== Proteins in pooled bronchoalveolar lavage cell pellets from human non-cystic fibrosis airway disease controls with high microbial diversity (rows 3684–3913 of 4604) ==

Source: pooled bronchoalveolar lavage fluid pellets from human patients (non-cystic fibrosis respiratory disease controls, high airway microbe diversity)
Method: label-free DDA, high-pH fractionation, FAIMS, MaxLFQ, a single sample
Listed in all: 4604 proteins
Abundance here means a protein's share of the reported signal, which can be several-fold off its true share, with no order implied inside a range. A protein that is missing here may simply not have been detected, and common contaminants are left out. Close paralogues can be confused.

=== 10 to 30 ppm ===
{"gene name": "ABCA13", "protein name": "ATP-binding cassette sub-family A member 13"}
{"gene name": "ABRAXAS2", "protein name": "BRISC complex subunit Abraxas 2"}
{"gene name": "ACAD8", "protein name": "Isobutyryl-CoA dehydrogenase, mitochondrial"}
{"gene name": "ADH7", "protein name": "All-trans-retinol dehydrogenase [NAD(+)] ADH7"}
{"gene name": "AKAP10", "protein name": "A-kinase anchor protein 10, mitochondrial"}
{"gene name": "AMPD3", "protein name": "AMP deaminase 3"}
{"gene name": "ANKRD22", "protein name": "Ankyrin repeat domain-containing protein 22"}
{"gene name": "AP5M1", "protein name": "AP-5 complex subunit mu-1"}
{"gene name": "APEX1", "protein name": "DNA repair nuclease/redox regulator APEX1"}
{"gene name": "APP", "protein name": "Amyloid-beta precursor protein"}
{"gene name": "ARHGEF10L", "protein name": "Rho guanine nucleotide exchange factor 10-like protein"}
{"gene name": "ARMC10", "protein name": "Armadillo repeat-containing protein 10"}
{"gene name": "ARMCX3", "protein name": "Armadillo repeat-containing X-linked protein 3"}
{"gene name": "ATAT1", "protein name": "Alpha-tubulin N-acetyltransferase 1"}
{"gene name": "ATP7A", "protein name": "Copper-transporting ATPase 1"}
{"gene name": "ATXN2L", "protein name": "Ataxin-2-like protein"}
{"gene name": "BAZ1B", "protein name": "Tyrosine-protein kinase BAZ1B"}
{"gene name": "BCR", "protein name": "Breakpoint cluster region protein"}
{"gene name": "BTAF1", "protein name": "TATA-binding protein-associated factor 172"}
{"gene name": "C9orf72", "protein name": "Guanine nucleotide exchange factor C9orf72"}
{"gene name": "CAMK1", "protein name": "Calcium/calmodulin-dependent protein kinase type 1"}
{"gene name": "CAST", "protein name": "Calpastatin"}
{"gene name": "CCDC134", "protein name": "Coiled-coil domain-containing protein 134"}
{"gene name": "CCDC157", "protein name": "Coiled-coil domain-containing protein 157"}
{"gene name": "CCDC180", "protein name": "Coiled-coil domain-containing protein 180"}
{"gene name": "CD63", "protein name": "CD63 antigen"}
{"gene name": "CD99", "protein name": "CD99 antigen"}
{"gene name": "CDH6", "protein name": "Cadherin-6"}
{"gene name": "CEP290", "protein name": "Centrosomal protein of 290 kDa"}
{"gene name": "CFAP300", "protein name": "Cilia- and flagella-associated protein 300"}
{"gene name": "CFAP410", "protein name": "Cilia- and flagella-associated protein 410"}
{"gene name": "CFAP44", "protein name": "Cilia- and flagella-associated protein 44"}
{"gene name": "CFAP61", "protein name": "Cilia- and flagella-associated protein 61"}
{"gene name": "CHST11", "protein name": "Carbohydrate sulfotransferase 11"}
{"gene name": "CIAO2A", "protein name": "Cytosolic iron-sulfur assembly component 2A"}
{"gene name": "CLIP1", "protein name": "CAP-Gly domain-containing linker protein 1"}
{"gene name": "CLPTM1L", "protein name": "Lipid scramblase CLPTM1L"}
{"gene name": "COG3", "protein name": "Conserved oligomeric Golgi complex subunit 3"}
{"gene name": "COG5", "protein name": "Conserved oligomeric Golgi complex subunit 5"}
{"gene name": "COMMD1", "protein name": "COMM domain-containing protein 1"}
{"gene name": "COMMD4", "protein name": "COMM domain-containing protein 4"}
{"gene name": "CPSF2", "protein name": "Cleavage and polyadenylation specificity factor subunit 2"}
{"gene name": "CRAT", "protein name": "Carnitine O-acetyltransferase"}
{"gene name": "CSPP1", "protein name": "Centrosome and spindle pole-associated protein 1"}
{"gene name": "CSRP1", "protein name": "Cysteine and glycine-rich protein 1"}
{"gene name": "CTDP1", "protein name": "RNA polymerase II subunit A C-terminal domain phosphatase"}
{"gene name": "CUX1", "protein name": "Homeobox protein cut-like 1"}
{"gene name": "CXCL6", "protein name": "C-X-C motif chemokine 6"}
{"gene name": "CYB5R2", "protein name": "NADH-cytochrome b5 reductase 2"}
{"gene name": "CYCS", "protein name": "Cytochrome c"}
{"gene name": "DDX42", "protein name": "ATP-dependent RNA helicase DDX42"}
{"gene name": "DEPDC5", "protein name": "GATOR1 complex protein DEPDC5"}
{"gene name": "DHX58", "protein name": "ATP-dependent RNA helicase DHX58"}
{"gene name": "DLEC1", "protein name": "Deleted in lung and esophageal cancer protein 1"}
{"gene name": "DNAAF9", "protein name": "Dynein axonemal assembly factor 9"}
{"gene name": "DNAJC9", "protein name": "DnaJ homolog subfamily C member 9"}
{"gene name": "DOCK7", "protein name": "Dedicator of cytokinesis protein 7"}
{"gene name": "DPEP2", "protein name": "Dipeptidase 2"}
{"gene name": "DYNC2I1", "protein name": "Cytoplasmic dynein 2 intermediate chain 1"}
{"gene name": "DZIP1L", "protein name": "Cilium assembly protein DZIP1L"}
{"gene name": "EFCAB2", "protein name": "Dynein regulatory complex protein 8"}
{"gene name": "EFR3A", "protein name": "Protein EFR3 homolog A"}
{"gene name": "EIF4H", "protein name": "Eukaryotic translation initiation factor 4H"}
{"gene name": "EMC3", "protein name": "ER membrane protein complex subunit 3"}
{"gene name": "EMC4", "protein name": "ER membrane protein complex subunit 4"}
{"gene name": "EOGT", "protein name": "EGF domain-specific O-linked N-acetylglucosamine transferase"}
{"gene name": "F8A1", "protein name": "40-kDa huntingtin-associated protein"}
{"gene name": "FABP5", "protein name": "Fatty acid-binding protein 5"}
{"gene name": "FAM13A", "protein name": "Protein FAM13A"}
{"gene name": "FBXO6", "protein name": "F-box only protein 6"}
{"gene name": "FCHO2", "protein name": "F-BAR domain only protein 2"}
{"gene name": "FERMT2", "protein name": "Fermitin family homolog 2"}
{"gene name": "FGD2", "protein name": "FYVE, RhoGEF and PH domain-containing protein 2"}
{"gene name": "GIMAP8", "protein name": "GTPase IMAP family member 8"}
{"gene name": "GMPS", "protein name": "GMP synthase [glutamine-hydrolyzing]"}
{"gene name": "GNAI1", "protein name": "Guanine nucleotide-binding protein G(i) subunit alpha-1"}
{"gene name": "GNG2", "protein name": "Guanine nucleotide-binding protein G(I)/G(S)/G(O) subunit gamma-2"}
{"gene name": "GPC1", "protein name": "Glypican-1"}
{"gene name": "GPHN", "protein name": "Gephyrin"}
{"gene name": "GRAMD4", "protein name": "GRAM domain-containing protein 4"}
{"gene name": "GRSF1", "protein name": "G-rich sequence factor 1"}
{"gene name": "HERC4", "protein name": "Probable E3 ubiquitin-protein ligase HERC4"}
{"gene name": "HIP1R", "protein name": "Huntingtin-interacting protein 1-related protein"}
{"gene name": "HSPA2", "protein name": "Heat shock-related 70 kDa protein 2"}
{"gene name": "IBA57", "protein name": "Iron-sulfur cluster assembly factor IBA57, mitochondrial"}
{"gene name": "IGHV6-1", "protein name": "Immunoglobulin heavy variable 6-1"}
{"gene name": "INPP4A", "protein name": "Inositol polyphosphate-4-phosphatase type I A"}
{"gene name": "IRF5", "protein name": "Interferon regulatory factor 5"}
{"gene name": "ISOC2", "protein name": "Isochorismatase domain-containing protein 2"}
{"gene name": "IVNS1ABP", "protein name": "Influenza virus NS1A-binding protein"}
{"gene name": "JOSD2", "protein name": "Josephin-2"}
{"gene name": "KBTBD11", "protein name": "Kelch repeat and BTB domain-containing protein 11"}
{"gene name": "KEAP1", "protein name": "Kelch-like ECH-associated protein 1"}
{"gene name": "KHDRBS1", "protein name": "KH domain-containing, RNA-binding, signal transduction-associated protein 1"}
{"gene name": "KIAA2012", "protein name": "Uncharacterized protein KIAA2012"}
{"gene name": "KIF9", "protein name": "Kinesin-like protein KIF9"}
{"gene name": "KIFAP3", "protein name": "Kinesin-associated protein 3"}
{"gene name": "KLK10", "protein name": "Kallikrein-10"}
{"gene name": "LARP1", "protein name": "La-related protein 1"}
{"gene name": "LLGL2", "protein name": "LLGL scribble cell polarity complex component 2"}
{"gene name": "LMTK2", "protein name": "Serine/threonine-protein kinase LMTK2"}
{"gene name": "LPCAT1", "protein name": "Lysophosphatidylcholine acyltransferase 1"}
{"gene name": "LSM3", "protein name": "U6 snRNA-associated Sm-like protein LSm3"}
{"gene name": "LSM8", "protein name": "U6 snRNA-associated Sm-like protein LSm8"}
{"gene name": "LYAR", "protein name": "Cell growth-regulating nucleolar protein"}
{"gene name": "MANBA", "protein name": "Beta-mannosidase"}
{"gene name": "MAP3K5", "protein name": "Mitogen-activated protein kinase kinase kinase 5"}
{"gene name": "MAP3K8", "protein name": "Mitogen-activated protein kinase kinase kinase 8"}
{"gene name": "MARK3", "protein name": "MAP/microtubule affinity-regulating kinase 3"}
{"gene name": "MCAT", "protein name": "Malonyl-CoA-acyl carrier protein transacylase, mitochondrial"}
{"gene name": "MCM3", "protein name": "DNA replication licensing factor MCM3"}
{"gene name": "MCM6", "protein name": "DNA replication licensing factor MCM6"}
{"gene name": "MGAT5", "protein name": "Alpha-1,6-mannosylglycoprotein 6-beta-N-acetylglucosaminyltransferase A"}
{"gene name": "MIEN1", "protein name": "Migration and invasion enhancer 1"}
{"gene name": "MLKL", "protein name": "Mixed lineage kinase domain-like protein"}
{"gene name": "MLYCD", "protein name": "Malonyl-CoA decarboxylase, mitochondrial"}
{"gene name": "MOV10", "protein name": "Helicase MOV-10"}
{"gene name": "MPV17", "protein name": "Mitochondrial inner membrane protein Mpv17"}
{"gene name": "MRPL27", "protein name": "Large ribosomal subunit protein bL27m"}
{"gene name": "MSTO1", "protein name": "Protein misato homolog 1"}
{"gene name": "MTFP1", "protein name": "Mitochondrial fission process protein 1"}
{"gene name": "MTMR12", "protein name": "Myotubularin-related protein 12"}
{"gene name": "MUC13", "protein name": "Mucin-13"}
{"gene name": "MVB12B", "protein name": "Multivesicular body subunit 12B"}
{"gene name": "NADSYN1", "protein name": "Glutamine-dependent NAD(+) synthetase"}
{"gene name": "NAGLU", "protein name": "Alpha-N-acetylglucosaminidase"}
{"gene name": "NAT10", "protein name": "RNA cytidine acetyltransferase"}
{"gene name": "NCOA5", "protein name": "Nuclear receptor coactivator 5"}
{"gene name": "NDUFA4", "protein name": "Cytochrome c oxidase subunit NDUFA4"}
{"gene name": "NDUFAF3", "protein name": "NADH dehydrogenase [ubiquinone] 1 alpha subcomplex assembly factor 3"}
{"gene name": "NDUFB2", "protein name": "NADH dehydrogenase [ubiquinone] 1 beta subcomplex subunit 2, mitochondrial"}
{"gene name": "NECAP1", "protein name": "Adaptin ear-binding coat-associated protein 1"}
{"gene name": "NEDD4", "protein name": "E3 ubiquitin-protein ligase NEDD4"}
{"gene name": "NELFB", "protein name": "Negative elongation factor B"}
{"gene name": "NMT1", "protein name": "Glycylpeptide N-tetradecanoyltransferase 1"}
{"gene name": "NOB1", "protein name": "RNA-binding protein NOB1"}
{"gene name": "NPHP4", "protein name": "Nephrocystin-4"}
{"gene name": "NRBF2", "protein name": "Nuclear receptor-binding factor 2"}
{"gene name": "NT5DC1", "protein name": "5'-nucleotidase domain-containing protein 1"}
{"gene name": "NUDT1", "protein name": "Oxidized purine nucleoside triphosphate hydrolase"}
{"gene name": "NUP62", "protein name": "Nuclear pore glycoprotein p62"}
{"gene name": "PACSIN3", "protein name": "Protein kinase C and casein kinase substrate in neurons protein 3"}
{"gene name": "PAM", "protein name": "Peptidyl-glycine alpha-amidating monooxygenase"}
{"gene name": "PANK2", "protein name": "Pantothenate kinase 2, mitochondrial"}
{"gene name": "PARD3", "protein name": "Partitioning defective 3 homolog"}
{"gene name": "PCNT", "protein name": "Pericentrin"}
{"gene name": "PDCL", "protein name": "Phosducin-like protein"}
{"gene name": "PDE6D", "protein name": "Retinal rod rhodopsin-sensitive cGMP 3',5'-cyclic phosphodiesterase subunit delta"}
{"gene name": "PHKG2", "protein name": "Phosphorylase b kinase gamma catalytic chain, liver/testis isoform"}
{"gene name": "PIK3R2", "protein name": "Phosphatidylinositol 3-kinase regulatory subunit beta"}
{"gene name": "PITHD1", "protein name": "PITH domain-containing protein 1"}
{"gene name": "PLA2G4A", "protein name": "Cytosolic phospholipase A2"}
{"gene name": "PLCB4", "protein name": "1-phosphatidylinositol 4,5-bisphosphate phosphodiesterase beta-4"}
{"gene name": "PLIN2", "protein name": "Perilipin-2"}
{"gene name": "PLPBP", "protein name": "Pyridoxal phosphate homeostasis protein"}
{"gene name": "PMM1", "protein name": "Phosphomannomutase 1"}
{"gene name": "PPFIA1", "protein name": "Liprin-alpha-1"}
{"gene name": "PPFIBP2", "protein name": "Liprin-beta-2"}
{"gene name": "PRP4K", "protein name": "Serine/threonine-protein kinase PRP4 homolog"}
{"gene name": "PRR14", "protein name": "Proline-rich protein 14"}
{"gene name": "PSAP", "protein name": "Prosaposin"}
{"gene name": "PSMB7", "protein name": "Proteasome subunit beta type-7"}
{"gene name": "PTEN", "protein name": "Phosphatidylinositol 3,4,5-trisphosphate 3-phosphatase and dual-specificity protein phosphatase PTEN"}
{"gene name": "PTGR3", "protein name": "Prostaglandin reductase 3"}
{"gene name": "PTPN9", "protein name": "Tyrosine-protein phosphatase non-receptor type 9"}
{"gene name": "PUS1", "protein name": "Pseudouridylate synthase 1 homolog"}
{"gene name": "PXN", "protein name": "Paxillin"}
{"gene name": "RABL3", "protein name": "Rab-like protein 3"}
{"gene name": "RASSF2", "protein name": "Ras association domain-containing protein 2"}
{"gene name": "RBKS", "protein name": "Ribokinase"}
{"gene name": "RBM15", "protein name": "RNA-binding protein 15"}
{"gene name": "RBM25", "protein name": "RNA-binding protein 25"}
{"gene name": "RGS18", "protein name": "Regulator of G-protein signaling 18"}
{"gene name": "RHPN2", "protein name": "Rhophilin-2"}
{"gene name": "RIBC1", "protein name": "RIB43A-like with coiled-coils protein 1"}
{"gene name": "RICTOR", "protein name": "Rapamycin-insensitive companion of mTOR"}
{"gene name": "RMC1", "protein name": "Regulator of MON1-CCZ1 complex"}
{"gene name": "RNF40", "protein name": "E3 ubiquitin-protein ligase BRE1B"}
{"gene name": "RPAP3", "protein name": "RNA polymerase II-associated protein 3"}
{"gene name": "RPL37", "protein name": "Large ribosomal subunit protein eL37"}
{"gene name": "RPS28", "protein name": "Small ribosomal subunit protein eS28"}
{"gene name": "RRAGC", "protein name": "Ras-related GTP-binding protein C"}
{"gene name": "SAMD9", "protein name": "Sterile alpha motif domain-containing protein 9"}
{"gene name": "SCIN", "protein name": "Scinderin"}
{"gene name": "SELENOS", "protein name": "Selenoprotein S"}
{"gene name": "SEMA4A", "protein name": "Semaphorin-4A"}
{"gene name": "SERPINA10", "protein name": "Protein Z-dependent protease inhibitor"}
{"gene name": "SH2D4A", "protein name": "SH2 domain-containing protein 4A"}
{"gene name": "SIRPB1", "protein name": "Signal-regulatory protein beta-1"}
{"gene name": "SLC30A9", "protein name": "Proton-coupled zinc antiporter SLC30A9, mitochondrial"}
{"gene name": "SLC35B2", "protein name": "Adenosine 3'-phospho 5'-phosphosulfate transporter 1"}
{"gene name": "SLC38A10", "protein name": "Solute carrier family 38 member 10"}
{"gene name": "SMYD5", "protein name": "Protein-lysine N-trimethyltransferase SMYD5"}
{"gene name": "SNX30", "protein name": "Sorting nexin-30"}
{"gene name": "SNX9", "protein name": "Sorting nexin-9"}
{"gene name": "ST6GAL1", "protein name": "Beta-galactoside alpha-2,6-sialyltransferase 1"}
{"gene name": "ST6GALNAC1", "protein name": "Alpha-N-acetylgalactosaminide alpha-2,6-sialyltransferase 1"}
{"gene name": "STRN", "protein name": "Striatin"}
{"gene name": "STX17", "protein name": "Syntaxin-17"}
{"gene name": "SUMO1", "protein name": "Small ubiquitin-related modifier 1"}
{"gene name": "SYAP1", "protein name": "Synapse-associated protein 1"}
{"gene name": "TACC1", "protein name": "Transforming acidic coiled-coil-containing protein 1"}
{"gene name": "TARBP1", "protein name": "tRNA (guanosine(18)-2'-O)-methyltransferase TARBP1"}
{"gene name": "TEX264", "protein name": "Testis-expressed protein 264"}
{"gene name": "THUMPD3", "protein name": "tRNA (guanine(6)-N(2))-methyltransferase THUMP3"}
{"gene name": "TIMM29", "protein name": "Mitochondrial import inner membrane translocase subunit Tim29"}
{"gene name": "TJAP1", "protein name": "Tight junction-associated protein 1"}
{"gene name": "TLE5", "protein name": "TLE family member 5"}
{"gene name": "TMEM102", "protein name": "Transmembrane protein 102"}
{"gene name": "TMEM209", "protein name": "Transmembrane protein 209"}
{"gene name": "TNFSF10", "protein name": "Tumor necrosis factor ligand superfamily member 10"}
{"gene name": "TNKS1BP1", "protein name": "182 kDa tankyrase-1-binding protein"}
{"gene name": "TOGARAM2", "protein name": "TOG array regulator of axonemal microtubules protein 2"}
{"gene name": "TRAF6", "protein name": "TNF receptor-associated factor 6"}
{"gene name": "TRAPPC14", "protein name": "Trafficking protein particle complex subunit 14"}
{"gene name": "TREX1", "protein name": "Three-prime repair exonuclease 1"}
{"gene name": "TRIP10", "protein name": "Cdc42-interacting protein 4"}
{"gene name": "TRMT10C", "protein name": "tRNA methyltransferase 10 homolog C"}
{"gene name": "TSC1", "protein name": "Hamartin"}
{"gene name": "TSTD1", "protein name": "Thiosulfate:glutathione sulfurtransferase"}
{"gene name": "TULP3", "protein name": "Tubby-related protein 3"}
{"gene name": "UBE3C", "protein name": "Ubiquitin-protein ligase E3C"}
{"gene name": "UVRAG", "protein name": "UV radiation resistance-associated gene protein"}
{"gene name": "VAV2", "protein name": "Guanine nucleotide exchange factor VAV2"}
{"gene name": "VPS28", "protein name": "Vacuolar protein sorting-associated protein 28 homolog"}
{"gene name": "VPS45", "protein name": "Vacuolar protein sorting-associated protein 45"}
{"gene name": "VPS52", "protein name": "Vacuolar protein sorting-associated protein 52 homolog"}
{"gene name": "VPS8", "protein name": "Vacuolar protein sorting-associated protein 8 homolog"}
{"gene name": "ZAP70", "protein name": "Tyrosine-protein kinase ZAP-70"}
{"gene name": "ZC3H15", "protein name": "Zinc finger CCCH domain-containing protein 15"}